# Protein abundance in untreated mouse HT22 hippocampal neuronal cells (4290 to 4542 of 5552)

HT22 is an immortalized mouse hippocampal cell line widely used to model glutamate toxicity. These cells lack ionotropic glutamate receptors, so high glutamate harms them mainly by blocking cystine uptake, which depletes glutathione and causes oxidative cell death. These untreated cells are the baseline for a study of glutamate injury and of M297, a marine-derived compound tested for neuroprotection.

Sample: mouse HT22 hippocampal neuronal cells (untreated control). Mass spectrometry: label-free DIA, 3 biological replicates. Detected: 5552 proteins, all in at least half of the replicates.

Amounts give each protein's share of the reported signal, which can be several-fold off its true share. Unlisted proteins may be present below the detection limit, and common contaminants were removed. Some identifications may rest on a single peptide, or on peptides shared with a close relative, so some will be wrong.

Stard3nl (STARD3 N-terminal-like protein): 8.4 ppm, seen in 2 of 3; Kdm4a (Lysine-specific demethylase 4A): 8.4 ppm, seen in 2 of 3; Tpd52 (Tumor protein D52): 8.4 ppm; Nelfa (Negative elongation factor A): 8.4 ppm, seen in 2 of 3; Fanca (Fanconi anemia group A protein homolog): 8.4 ppm; Ythdc1 (YTH domain-containing protein 1): 8.4 ppm, seen in 2 of 3; Gab1 (GRB2-associated-binding protein 1): 8.4 ppm; Exoc6b (Exocyst complex component 6B): 8.4 ppm, seen in 2 of 3; Cda (Cytidine deaminase): 8.3 ppm; Fam177a1 (Protein FAM177A1): 8.3 ppm, seen in 2 of 3; Mtmr3 (Phosphatidylinositol-3,5-bisphosphate 3-phosphatase MTMR3): 8.3 ppm, seen in 2 of 3; Etfrf1 (Electron transfer flavoprotein regulatory factor 1): 8.3 ppm; Tprg1l (Tumor protein p63-regulated gene 1-like protein): 8.3 ppm; Pcbp3 (Poly(rC)-binding protein 3): 8.3 ppm, seen in 2 of 3; Triap1 (TP53-regulated inhibitor of apoptosis 1): 8.3 ppm; Axl (Tyrosine-protein kinase receptor UFO): 8.3 ppm, seen in 2 of 3; Pi4kb (Phosphatidylinositol 4-kinase beta): 8.2 ppm, seen in 2 of 3; Dcaf1 (DDB1- and CUL4-associated factor 1): 8.2 ppm, seen in 2 of 3; Focad (Focadhesin): 8.2 ppm, seen in 2 of 3; Ift22 (Intraflagellar transport protein 22 homolog): 8.2 ppm, seen in 2 of 3; Tax1bp1 (Tax1-binding protein 1 homolog): 8.2 ppm, seen in 2 of 3; Specc1l (Cytospin-A): 8.2 ppm, seen in 2 of 3; Mfsd14b (Hippocampus abundant transcript-like protein 1): 8.2 ppm; Nf2 (Merlin): 8.2 ppm; Rer1 (Protein RER1): 8.2 ppm; Coa3 (Cytochrome c oxidase assembly factor 3 homolog, mitochondrial): 8.2 ppm, seen in 2 of 3; Cdk17 (Cyclin-dependent kinase 17): 8.2 ppm; Acad10 (Acyl-CoA dehydrogenase family member 10): 8.2 ppm; Lyplal1 (Lysophospholipase-like protein 1): 8.2 ppm.
Trmt2a (tRNA (uracil-5-)-methyltransferase homolog A): 8.1 ppm; Slc27a1 (Long-chain fatty acid transport protein 1): 8.1 ppm; Aar2 (Protein AAR2 homolog): 8.1 ppm; Xxylt1 (Xyloside xylosyltransferase 1): 8.1 ppm; Alg3 (Dol-P-Man:Man(5)GlcNAc(2)-PP-Dol alpha-1,3-mannosyltransferase): 8.1 ppm; Ccdc124 (Coiled-coil domain-containing protein 124): 8.1 ppm, seen in 2 of 3; Rnf121 (E3 ubiquitin ligase Rnf121): 8.1 ppm; Ccdc6 (Coiled-coil domain-containing protein 6): 8.1 ppm, seen in 2 of 3; Hus1 (Checkpoint protein HUS1): 8.1 ppm; Atm (Serine-protein kinase ATM): 8.1 ppm; Pik3ca (Phosphatidylinositol 4,5-bisphosphate 3-kinase catalytic subunit alpha isoform): 8.1 ppm; Col5a2 (Collagen alpha-2(V) chain): 8.1 ppm, seen in 2 of 3; Erlec1 (Endoplasmic reticulum lectin 1): 8.1 ppm; Fbxw11 (F-box/WD repeat-containing protein 11): 8.1 ppm, seen in 2 of 3; Mtatp6 (ATP synthase F(0) complex subunit a): 8.1 ppm, seen in 2 of 3; Nedd1 (Protein NEDD1): 8.1 ppm, seen in 2 of 3; Smc6 (Structural maintenance of chromosomes protein 6): 8 ppm, seen in 2 of 3; Oard1 (ADP-ribose glycohydrolase OARD1): 8 ppm, seen in 2 of 3; Morf4l2 (Mortality factor 4-like protein 2): 8 ppm; Tulp3 (Tubby-related protein 3): 8 ppm; Rbm15 (RNA-binding protein 15): 8 ppm, seen in 2 of 3; Gtf3c2 (General transcription factor 3C polypeptide 2): 8 ppm, seen in 2 of 3; Rhox5 (Homeobox protein Rhox5): 8 ppm, seen in 2 of 3; Ppp1r21 (Protein phosphatase 1 regulatory subunit 21): 8 ppm, seen in 2 of 3; C1s1 (Complement C1s-1 subcomponent): 8 ppm; Gja1 (Gap junction alpha-1 protein): 7.9 ppm; Ctu2 (Cytoplasmic tRNA 2-thiolation protein 2): 7.9 ppm; Mtmr6 (Phosphatidylinositol-3,5-bisphosphate 3-phosphatase MTMR6): 7.9 ppm, seen in 2 of 3; Angptl4 (Angiopoietin-related protein 4): 7.9 ppm.
Ldb1 (LIM domain-binding protein 1): 7.9 ppm, seen in 2 of 3; Gpc6 (Glypican-6): 7.9 ppm; Kctd10 (BTB/POZ domain-containing adapter for CUL3-mediated RhoA degradation protein 3): 7.9 ppm, seen in 2 of 3; Crbn (Protein cereblon): 7.9 ppm; Rngtt (mRNA-capping enzyme): 7.9 ppm; Golim4 (Golgi integral membrane protein 4): 7.9 ppm; Pus10 (tRNA pseudouridine synthase Pus10): 7.9 ppm, seen in 2 of 3; Rimoc1 (RAB7A-interacting MON1-CCZ1 complex subunit 1): 7.9 ppm; Saraf (Store-operated calcium entry-associated regulatory factor): 7.9 ppm, seen in 2 of 3; Ranbp6 (Ran-binding protein 6): 7.9 ppm, seen in 2 of 3; Gale (UDP-glucose 4-epimerase): 7.9 ppm, seen in 2 of 3; Rassf2 (Ras association domain-containing protein 2): 7.9 ppm; Coq8b (Atypical kinase COQ8B, mitochondrial): 7.8 ppm; Coq5 (2-methoxy-6-polyprenyl-1,4-benzoquinol methylase, mitochondrial): 7.8 ppm, seen in 2 of 3; Rbm22 (Pre-mRNA-splicing factor RBM22): 7.8 ppm, seen in 2 of 3; Dtl (Denticleless protein homolog): 7.8 ppm, seen in 2 of 3; Sspo (SCO-spondin): 7.8 ppm, seen in 2 of 3; Cux1 (Protein CASP): 7.8 ppm; Ube4a (Ubiquitin conjugation factor E4 A): 7.8 ppm, seen in 2 of 3; Agfg2 (Arf-GAP domain and FG repeat-containing protein 2): 7.8 ppm; Tbcel (Tubulin-specific chaperone cofactor E-like protein): 7.8 ppm, seen in 2 of 3; Agap1 (Arf-GAP with GTPase, ANK repeat and PH domain-containing protein 1): 7.8 ppm; Zfyve16 (Zinc finger FYVE domain-containing protein 16): 7.8 ppm; Smg9 (Nonsense-mediated mRNA decay factor SMG9): 7.7 ppm; Prmt3 (Protein arginine N-methyltransferase 3): 7.7 ppm; Polr2l (DNA-directed RNA polymerases I, II, and III subunit RPABC5): 7.7 ppm; Ikbkb (Inhibitor of nuclear factor kappa-B kinase subunit beta): 7.7 ppm; Ctnna2 (Catenin alpha-2): 7.7 ppm; Chm (Rab proteins geranylgeranyltransferase component A 1): 7.7 ppm, seen in 2 of 3.
Ticrr (Treslin): 7.7 ppm; Gosr1 (Golgi SNAP receptor complex member 1): 7.7 ppm; Gorab (RAB6-interacting golgin): 7.7 ppm, seen in 2 of 3; Ten1 (CST complex subunit TEN1): 7.7 ppm, seen in 2 of 3; Tnfrsf1b (Tumor necrosis factor receptor superfamily member 1B): 7.7 ppm; Dnajc1 (DnaJ homolog subfamily C member 1): 7.7 ppm, seen in 2 of 3; Smarcd2 (SWI/SNF-related matrix-associated actin-dependent regulator of chromatin subfamily D member 2): 7.7 ppm, seen in 2 of 3; Itch (E3 ubiquitin-protein ligase Itchy): 7.7 ppm; Wdr54 (WD repeat-containing protein 54): 7.7 ppm; Lpcat4 (Lysophospholipid acyltransferase LPCAT4): 7.7 ppm; Galnt10 (Polypeptide N-acetylgalactosaminyltransferase 10): 7.7 ppm; IntS13 (Integrator complex subunit 13): 7.7 ppm, seen in 2 of 3; Ppt1 (Palmitoyl-protein thioesterase 1): 7.7 ppm; Wiz (Protein Wiz): 7.7 ppm, seen in 2 of 3; Vmac (Vimentin-type intermediate filament-associated coiled-coil protein): 7.7 ppm; Rbm42 (RNA-binding protein 42): 7.6 ppm; Dpy19l3 (Protein C-mannosyl-transferase DPY19L3): 7.6 ppm, seen in 2 of 3; Tcf20 (Transcription factor 20): 7.6 ppm, seen in 2 of 3; Pold3 (DNA polymerase delta subunit 3): 7.6 ppm; Smug1 (Single-strand selective monofunctional uracil DNA glycosylase): 7.6 ppm, seen in 2 of 3; Asap2 (Arf-GAP with SH3 domain, ANK repeat and PH domain-containing protein 2): 7.6 ppm; Rad54b (DNA repair and recombination protein RAD54B): 7.6 ppm, seen in 2 of 3; Myl1 (Myosin light chain 1/3, skeletal muscle isoform): 7.6 ppm, seen in 2 of 3; Zfx (Zinc finger X-chromosomal protein): 7.6 ppm; Taf10 (Transcription initiation factor TFIID subunit 10): 7.6 ppm, seen in 2 of 3; Sil1 (Nucleotide exchange factor SIL1): 7.6 ppm; Exosc3 (Exosome complex component RRP40): 7.6 ppm, seen in 2 of 3; Smg6 (Telomerase-binding protein EST1A): 7.6 ppm, seen in 2 of 3; Abcb8 (Mitochondrial potassium channel ATP-binding subunit): 7.6 ppm, seen in 2 of 3.
Polr2i (DNA-directed RNA polymerase II subunit RPB9): 7.6 ppm; Gpkow (G-patch domain and KOW motifs-containing protein): 7.5 ppm, seen in 2 of 3; Ankrd13c (Ankyrin repeat domain-containing protein 13C): 7.5 ppm; Als2 (Alsin): 7.5 ppm; Dcaf13 (DDB1- and CUL4-associated factor 13): 7.5 ppm, seen in 2 of 3; Nfkbia (NF-kappa-B inhibitor alpha): 7.5 ppm; Lig4 (DNA ligase 4): 7.5 ppm, seen in 2 of 3; Slc38a10 (Solute carrier family 38 member 10): 7.5 ppm; C2cd5 (C2 domain-containing protein 5): 7.5 ppm; Ring1 (E3 ubiquitin-protein ligase RING1): 7.5 ppm; Ddx10 (Probable ATP-dependent RNA helicase DDX10): 7.5 ppm, seen in 2 of 3; Aif1l (Allograft inflammatory factor 1-like): 7.5 ppm; Snx16 (Sorting nexin-16): 7.5 ppm; Chd1l (Chromodomain-helicase-DNA-binding protein 1-like): 7.5 ppm, seen in 2 of 3; Ankrd28 (Serine/threonine-protein phosphatase 6 regulatory ankyrin repeat subunit A): 7.5 ppm; Rsrc2 (Arginine/serine-rich coiled-coil protein 2): 7.5 ppm, seen in 2 of 3; Snx30 (Sorting nexin-30): 7.5 ppm, seen in 2 of 3; Arhgef10 (Rho guanine nucleotide exchange factor 10): 7.4 ppm, seen in 2 of 3; Pbx2 (Pre-B-cell leukemia transcription factor 2): 7.4 ppm, seen in 2 of 3; Cyld (Ubiquitin carboxyl-terminal hydrolase CYLD): 7.4 ppm, seen in 2 of 3; Dph1 (2-(3-amino-3-carboxypropyl)histidine synthase subunit 1): 7.4 ppm; Cp (Ceruloplasmin): 7.4 ppm; Zc3h14 (Zinc finger CCCH domain-containing protein 14): 7.4 ppm, seen in 2 of 3; Mocs3 (Adenylyltransferase and sulfurtransferase MOCS3): 7.4 ppm, seen in 2 of 3; Brms1l (Breast cancer metastasis-suppressor 1-like protein): 7.4 ppm, seen in 2 of 3; Myo1d (Unconventional myosin-Id): 7.4 ppm, seen in 2 of 3; Hace1 (E3 ubiquitin-protein ligase HACE1): 7.4 ppm; Arhgap22 (Rho GTPase-activating protein 22): 7.4 ppm, seen in 2 of 3; Ppp2r5b (Serine/threonine-protein phosphatase 2A 56 kDa regulatory subunit beta isoform): 7.4 ppm, seen in 2 of 3.
Abcc10 (ATP-binding cassette sub-family C member 10): 7.4 ppm, seen in 2 of 3; Eri3 (ERI1 exoribonuclease 3): 7.4 ppm; Pdss2 (All trans-polyprenyl-diphosphate synthase PDSS2): 7.4 ppm; Ubl7 (Ubiquitin-like protein 7): 7.4 ppm, seen in 2 of 3; Nr2c2ap (Nuclear receptor 2C2-associated protein): 7.4 ppm; Tdp1 (Tyrosyl-DNA phosphodiesterase 1): 7.4 ppm, seen in 2 of 3; Champ1 (Chromosome alignment-maintaining phosphoprotein 1): 7.4 ppm, seen in 2 of 3; Ppp4r3b (Serine/threonine-protein phosphatase 4 regulatory subunit 3B): 7.3 ppm; Clec2d (C-type lectin domain family 2 member D): 7.3 ppm; Paf1 (RNA polymerase II-associated factor 1 homolog): 7.3 ppm, seen in 2 of 3; Keap1 (Kelch-like ECH-associated protein 1): 7.3 ppm, seen in 2 of 3; Lipt2 (Octanoyl-[acyl-carrier-protein]:protein N-octanoyltransferase LIPT2, mitochondrial): 7.3 ppm; Nmnat1 (Nicotinamide/nicotinic acid mononucleotide adenylyltransferase 1): 7.3 ppm; Golga2 (Golgin subfamily A member 2): 7.3 ppm; Tmem135 (Transmembrane protein 135): 7.3 ppm; Inpp1 (Inositol polyphosphate 1-phosphatase): 7.3 ppm; Gstcd (Glutathione S-transferase C-terminal domain-containing protein): 7.3 ppm; Mrps18b (Small ribosomal subunit protein mS40): 7.3 ppm; Abhd17c (Alpha/beta hydrolase domain-containing protein 17C): 7.3 ppm; Cep131 (Centrosomal protein of 131 kDa): 7.3 ppm, seen in 2 of 3; Itm2c (Integral membrane protein 2C): 7.2 ppm; Fahd1 (Oxaloacetate tautomerase FAHD1, mitochondrial): 7.2 ppm; Rcn2 (Reticulocalbin-2): 7.2 ppm; Rcc1l (RCC1-like G exchanging factor-like protein): 7.2 ppm; Ythdf2 (YTH domain-containing family protein 2): 7.2 ppm, seen in 2 of 3; Vps11 (Vacuolar protein sorting-associated protein 11 homolog): 7.2 ppm, seen in 2 of 3; Traf7 (E3 ubiquitin-protein ligase TRAF7): 7.2 ppm; Gpsm1 (G-protein-signaling modulator 1): 7.2 ppm, seen in 2 of 3; Uba5 (Ubiquitin-like modifier-activating enzyme 5): 7.2 ppm.
Tsen2 (tRNA-splicing endonuclease subunit Sen2): 7.2 ppm, seen in 2 of 3; Inf2 (Inverted formin-2): 7.2 ppm; Isy1 (Pre-mRNA-splicing factor ISY1 homolog): 7.2 ppm, seen in 2 of 3; P01786 (Ig heavy chain V region MOPC 47A): 7.2 ppm, seen in 2 of 3; Gsk3a (Glycogen synthase kinase-3 alpha): 7.1 ppm, seen in 2 of 3; Fbxl8 (F-box/LRR-repeat protein 8): 7.1 ppm, seen in 2 of 3; Gemin6 (Gem-associated protein 6): 7.1 ppm; Mrpl32 (Large ribosomal subunit protein bL32m): 7.1 ppm; Arhgef18 (Rho guanine nucleotide exchange factor 18): 7.1 ppm; Alg9 (Alpha-1,2-mannosyltransferase ALG9): 7.1 ppm; Rasa3 (Ras GTPase-activating protein 3): 7.1 ppm, seen in 2 of 3; Cd276 (CD276 antigen): 7.1 ppm, seen in 2 of 3; Itga6 (Integrin alpha-6): 7.1 ppm, seen in 2 of 3; Trank1 (TPR and ankyrin repeat-containing protein 1): 7.1 ppm; Cebpz (CCAAT/enhancer-binding protein zeta): 7.1 ppm, seen in 2 of 3; Sp3 (Transcription factor Sp3): 7 ppm; Knop1 (Lysine-rich nucleolar protein 1): 7 ppm, seen in 2 of 3; Pam (Peptidyl-glycine alpha-amidating monooxygenase): 7 ppm; Med10 (Mediator of RNA polymerase II transcription subunit 10): 7 ppm, seen in 2 of 3; Rpp40 (Ribonuclease P protein subunit p40): 7 ppm; Rnf7 (RING-box protein 2): 7 ppm, seen in 2 of 3; Clp1 (Polyribonucleotide 5'-hydroxyl-kinase Clp1): 7 ppm, seen in 2 of 3; Msra (Mitochondrial peptide methionine sulfoxide reductase): 7 ppm; Rmi1 (RecQ-mediated genome instability protein 1): 7 ppm; Pip4k2a (Phosphatidylinositol 5-phosphate 4-kinase type-2 alpha): 7 ppm; Mrm3 (rRNA methyltransferase 3, mitochondrial): 7 ppm; Anxa8 (Annexin A8): 7 ppm; Mphosph6 (M-phase phosphoprotein 6): 7 ppm, seen in 2 of 3; Baz2a (Bromodomain adjacent to zinc finger domain protein 2A): 7 ppm.
Atg12 (Ubiquitin-like protein ATG12): 6.9 ppm; Pstpip1 (Proline-serine-threonine phosphatase-interacting protein 1): 6.9 ppm; Zdhhc3 (Palmitoyltransferase ZDHHC3): 6.9 ppm; Pld4 (5'-3' exonuclease PLD4): 6.9 ppm; Aftph (Aftiphilin): 6.9 ppm, seen in 2 of 3; Hycc1 (Hyccin): 6.9 ppm; Git2 (ARF GTPase-activating protein GIT2): 6.9 ppm, seen in 2 of 3; Vps13c (Intermembrane lipid transfer protein VPS13C): 6.9 ppm, seen in 2 of 3; Abraxas1 (BRCA1-A complex subunit Abraxas 1): 6.9 ppm, seen in 2 of 3; Ggps1 (Geranylgeranyl pyrophosphate synthase): 6.9 ppm, seen in 2 of 3; Piezo1 (Piezo-type mechanosensitive ion channel component 1): 6.9 ppm, seen in 2 of 3; Rpap1 (RNA polymerase II-associated protein 1): 6.9 ppm, seen in 2 of 3; Rab3d (Ras-related protein Rab-3D): 6.9 ppm, seen in 2 of 3; Rnf40 (E3 ubiquitin-protein ligase BRE1B): 6.9 ppm, seen in 2 of 3; Hdac8 (Histone deacetylase 8): 6.8 ppm; Aatf (Protein AATF): 6.8 ppm, seen in 2 of 3; Babam2 (BRISC and BRCA1-A complex member 2): 6.8 ppm, seen in 2 of 3; Armcx3 (Armadillo repeat-containing X-linked protein 3): 6.8 ppm; Topbp1 (DNA topoisomerase 2-binding protein 1): 6.8 ppm, seen in 2 of 3; Capn6 (Calpain-6): 6.8 ppm, seen in 2 of 3; Armh3 (Armadillo-like helical domain-containing protein 3): 6.8 ppm; Prrc2b (Protein PRRC2B): 6.8 ppm, seen in 2 of 3; Akt1s1 (Proline-rich AKT1 substrate 1): 6.8 ppm; Rmc1 (Regulator of MON1-CCZ1 complex): 6.8 ppm; Stx6 (Syntaxin-6): 6.8 ppm, seen in 2 of 3; Ube2l6 (Ubiquitin/ISG15-conjugating enzyme E2 L6): 6.8 ppm; Polr1d (DNA-directed RNA polymerases I and III subunit RPAC2): 6.8 ppm; Ak5 (Adenylate kinase isoenzyme 5): 6.8 ppm; Fam83d (Protein FAM83D): 6.8 ppm, seen in 2 of 3.
Cry1 (Cryptochrome-1): 6.8 ppm, seen in 2 of 3; Esf1 (ESF1 homolog): 6.8 ppm, seen in 2 of 3; Nmi (N-myc-interactor): 6.8 ppm; Zcchc8 (Zinc finger CCHC domain-containing protein 8): 6.8 ppm, seen in 2 of 3; Taf6l (TAF6-like RNA polymerase II p300/CBP-associated factor-associated factor 65 kDa subunit 6L): 6.8 ppm, seen in 2 of 3; Trmt10a (tRNA methyltransferase 10 homolog A): 6.8 ppm; Jup (Junction plakoglobin): 6.8 ppm; Cog1 (Conserved oligomeric Golgi complex subunit 1): 6.7 ppm, seen in 2 of 3; Plekhm2 (Pleckstrin homology domain-containing family M member 2): 6.7 ppm, seen in 2 of 3; Top3b (DNA topoisomerase 3-beta-1): 6.7 ppm, seen in 2 of 3; Col4a1 (Collagen alpha-1(IV) chain): 6.7 ppm, seen in 2 of 3; Rad54l2 (Helicase ARIP4): 6.7 ppm; Dtnbp1 (Dysbindin): 6.7 ppm; Washc3 (WASH complex subunit 3): 6.7 ppm, seen in 2 of 3; Klhdc9 (Kelch domain-containing protein 9): 6.7 ppm, seen in 2 of 3; Tomm7 (Mitochondrial import receptor subunit TOM7 homolog): 6.7 ppm; Chfr (E3 ubiquitin-protein ligase CHFR): 6.7 ppm, seen in 2 of 3; Timm9 (Mitochondrial import inner membrane translocase subunit Tim9): 6.7 ppm; Tma16 (Translation machinery-associated protein 16): 6.6 ppm; Q8VCE4 (Uncharacterized protein C9orf40 homolog): 6.6 ppm, seen in 2 of 3; RO60 (RNA-binding protein Ro60): 6.6 ppm.